# Neuronal calcium sensor 1 (Ncs1), Mus musculus

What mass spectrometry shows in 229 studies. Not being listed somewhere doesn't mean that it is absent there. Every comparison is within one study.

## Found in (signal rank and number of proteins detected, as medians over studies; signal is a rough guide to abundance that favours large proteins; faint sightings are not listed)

- hypothalamus: no. 1000 of 6200 (6 studies, 760 to 1600)
- striatum: no. 1100 of 5400 (8 studies, middle half 880 to 1400)
- cultured hippocampal neurons: no. 1000 of 4400 (1 study)
- cerebellum: no. 1200 of 6300 (6 studies, 810 to 3100)
- hippocampus: no. 1000 of 4400 (38 studies, middle half 780 to 1400)
- cerebral cortex: no. 1200 of 5000 (13 studies, middle half 850 to 2300)
- thalamus: no. 1200 of 5200 (2 studies, 930 to 1500)
- hippocampal CA pyramidal cell layer: no. 1100 of 3800 (1 study)
- nucleus accumbens: no. 1000 of 3400 (2 studies, 830 to 1200)
- mixed forebrain culture: no. 1000 of 3300 (1 study)
- hippocampal neurons: no. 1600 of 7300 (2 studies, 1500 to 1600)
- cortex: no. 1100 of 3400 (4 studies, 1000 to 2100)
- brain: no. 1300 of 5100 (41 studies, middle half 1100 to 1800)
- dentate gyrus granule cell layer: no. 1200 of 3700 (1 study)
- prefrontal cortex: no. 1500 of 5600 (4 studies, 1200 to 2700)
- dentate gyrus: no. 1200 of 3800 (2 studies, 1200 to 1300)
- dorsal root ganglion: no. 1900 of 7900 (3 studies, 1700 to 2900)
- cortical neurons: no. 1600 of 5500 (7 studies, 780 to 2900)
- C2C12 myotubes: no. 1600 of 5300 (2 studies, 1200 to 2100)
- fibroblasts: no. 2000 of 7900 (1 study)
- corpus callosum: no. 1700 of 5100 (2 studies)
- brainstem: no. 1700 of 5000 (2 studies, 1100 to 2200)
- embryonic cerebral cortex: no. 1900 of 6200 (2 studies, 1400 to 2300)
- motor cortex: no. 1100 of 2100 (1 study)
- caudate putamen: no. 940 of 1500 (1 study)
- hippocampal graft (Homo sapiens with Mus musculus): no. 2300 of 7600 (1 study)
- pancreatic cancer cells: no. 2300 of 7100 (1 study)
- cortico-hippocampal neurons: no. 1700 of 3800 (1 study)
- Neuro-2a cells: no. 2300 of 6900 (3 studies, 2000 to 2400)
- embryo head: no. 2500 of 7400 (1 study)
- astrocytes: no. 2400 of 6200 (1 study)
- KP-1 cells: no. 1900 of 3600 (1 study)
- embryonic fibroblasts: no. 2500 of 6400 (14 studies, middle half 2300 to 2800)
- midbrain: no. 2300 of 5100 (1 study)
- peripheral nerve: no. 1800 of 2900 (1 study)
- skin fibroblasts: no. 2400 of 5400 (1 study)
- sciatic nerve: no. 2600 of 6400 (5 studies, 1900 to 2800)
- bone marrow: no. 2600 of 6200 (1 study)
- Th17 cells: no. 2600 of 6000 (1 study)
- spinal cord: no. 2000 of 3300 (3 studies, 1000 to 2300)
- ventral tegmental area: no. 2000 of 3200 (1 study)
- NIH-3T3 cells: no. 2700 of 5800 (4 studies, 2000 to 4300)
- forebrain excitatory neurons: no. 2400 of 4700 (1 study)
- CLU177 cells: no. 2300 of 4100 (1 study)
- neuroblastoma tumor: no. 3300 of 8200 (2 studies, 2900 to 3600)
- cortical cultures (Mus musculus with Human alphaherpesvirus 1): no. 2400 of 4100 (1 study)
- circle of Willis: no. 2300 of 4000 (1 study)
- neural retina: no. 3000 of 6200 (2 studies, 2900 to 3100)
- calvarial osteoblasts: no. 2700 of 4800 (1 study)
- cortical cultures: no. 2500 of 4200 (1 study)
- KPK cells: no. 2400 of 3700 (1 study)
- retina: no. 2600 of 4500 (4 studies, 360 to 2800)
- forebrain: no. 3600 of 7600 (1 study)
- primary neurons: no. 4000 of 9200 (1 study)
- ML-1 cells: no. 3500 of 7000 (1 study)
- spinal cord stem cell cultures: no. 3800 of 7700 (1 study)
- pericytes: no. 3300 of 5000 (1 study)
- cortical astrocytes: no. 3700 of 6500 (1 study)
- LM3 cells: no. 3600 of 5800 (1 study)
- primary myoblasts: no. 3700 of 6000 (1 study)
- B16-F10 cells: no. 4100 of 7400 (1 study)
- lung adenocarcinoma cells: no. 3500 of 5500 (1 study)
- neural progenitor cells: no. 3900 of 6300 (1 study)
- somites: no. 4300 of 7500 (1 study)
- embryonic stem cells: no. 3700 of 5600 (1 study)
- microglia: no. 4000 of 6300 (3 studies, 3600 to 5900)
- anterior presomitic mesoderm: no. 4400 of 7500 (1 study)
- skeletal muscle: no. 4500 of 7500 (2 studies, 4100 to 4900)
- C2C12 cells: no. 4500 of 7200 (1 study)
- hepatoma cells: no. 4900 of 8600 (1 study)
- cardiac outflow tract: no. 4300 of 6200 (1 study)
- posterior presomitic mesoderm: no. 4600 of 7400 (1 study)
- liver: no. 5600 of 11000 (1 study)
- CD8+ T cells: no. 4800 of 7500 (2 studies, 4600 to 5000)
- podocytes: no. 4900 of 7400 (1 study)
- kidney: no. 5900 of 11000 (1 study)
- Th2 cells: no. 5000 of 7200 (1 study)

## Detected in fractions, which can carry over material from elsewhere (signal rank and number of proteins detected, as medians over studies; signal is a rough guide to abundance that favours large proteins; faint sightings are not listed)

- brain, synaptoneurosomes: no. 490 of 4300 (1 study)
- hippocampus, synaptosomes: no. 540 of 3900 (4 studies, 330 to 1200)
- brain, extracellular vesicles: no. 580 of 3700 (1 study)
- striatum, synaptosomes: no. 890 of 7800 (1 study)
- cerebral cortex, synaptosomes: no. 930 of 8100 (1 study)
- hippocampus, cytosol: no. 1100 of 7800 (1 study)
- E0771 LM2 cells, plasma membrane: no. 780 of 3300 (1 study)
- cortical neuron neurites, neurites: no. 910 of 4500 (1 study)
- inferior colliculus, synaptosome-enriched P2 fraction: no. 1000 of 4700 (1 study)
- cerebral cortex, cytosol: no. 1400 of 8200 (1 study)
- spinal cord, insoluble fraction: no. 940 of 3800 (1 study)
- cortical neuron soma, soma: no. 1200 of 5800 (1 study)
- brain microvessels, microvascular fragments: no. 1800 of 9100 (1 study)
- brain and spinal cord, myelin: no. 1300 of 4400 (1 study)

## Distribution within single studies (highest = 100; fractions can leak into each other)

- brain 100, kidney 13, liver 12
- brain 100, liver 20, kidney 17
- brain 100, bone marrow 34, stomach 7, large intestine 5
- dorsal spinal cord 100, sciatic nerve 29, dorsal root ganglion 25, paw skin 7
- fractions of neural stem cells: cytosol 100, whole 90, nucleus 44
- hippocampus 100, septum 96, striatum 92, frontal cortex 77, down to cerebellum 42
- fractions of 4T1 cells: small extracellular vesicles 100, 2800 g pellet 68, large extracellular vesicles 63, motile vesicles 60, down to blebbisomes 34

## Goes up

- CD3/CD28 activation for 24 h vs non-stimulated, empty vector, in primary CD4+ T cells from mice transduced with an empty vector: 2.5× (n=4)
- CD3/CD28 activation for 48 h vs non-stimulated, empty vector, in primary CD4+ T cells from mice transduced with an empty vector: 2.7× (n=4)
- CD3/CD28 stimulation for 48 h vs not stimulated, Foxk1 knockout, in CD8+ T cells from wild-type mice: quantified only in KO 48 h (n=4)
- ischemia-reperfusion injury vs sham, both on methionine-deprived diet, in kidney of male mice: 2× (n=3)

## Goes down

- PD184352 (2 uM) vs no inhibitor, both GP33-stimulated for 24 h, in CD8 T cells sorted from lymph nodes of P14 TCR-transgenic mice after in vitro peptide stimulation: 2.5× (n=3)
- Cstb knockout vs wild type, in cerebellar synaptosomes of postnatal day 14 mice: 1.6× (n=5)
- heat stress vs control, in mouse RAW264.7 macrophage cells: 1.8× (n=3)

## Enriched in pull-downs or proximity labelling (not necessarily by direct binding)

- GRIA2 BioID pull-down vs luciferase BioID control, in BioID streptavidin pull-downs from cultured mouse cortical neurons: 2.6× (n=3)
- anti-α1 IP vs anti-Gria2/3 control IP, in immunoprecipitates from mouse hippocampus extract: 2.2× (n=4)
- TMEM192-3xHA anti-HA LysoIP vs untagged background, cells without human APOE, in anti-HA lysosome immunoprecipitates from mouse Neuro-2a neuroblastoma cells: 7× (n=3)

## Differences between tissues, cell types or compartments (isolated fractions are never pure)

- brain capillary fraction vs whole brain lysate, in Mus musculus: 4.6× lower (n=4)
- cerebellum vs frontal cortex, in Mus musculus: 1.9× lower (n=8)
- dorsal spinal cord vs dorsal root ganglia, in Mus musculus: 4× higher (n=6)
- kidney vs brain, in Mus musculus: 7.7× lower (n=2)
- kidney vs brain, in Mus musculus: 6× lower (n=2)
- liver vs brain, in Mus musculus: 8.2× lower (n=2)
- liver vs brain, in Mus musculus: 5.1× lower (n=2)
- nucleus vs whole cell input, in mouse neural stem cells: 2× lower (n=4)
- nucleus vs cytosol, in mouse neural stem cells: 2.2× lower (n=4)

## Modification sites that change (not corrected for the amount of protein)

- Y115 phosphotyrosine (Q8BNY6): Fgfr2 lacking exon 18 vs full-length Fgfr2, in mouse NMuMG mammary epithelial cells stably expressing the indicated construct: 4.2× higher (n=3)
- Y21 phosphotyrosine (Q8BNY6): Fgfr2 lacking exon 18 vs full-length Fgfr2, in mouse NMuMG mammary epithelial cells stably expressing the indicated construct: quantified only in Fgfr2-dE18 (n=3)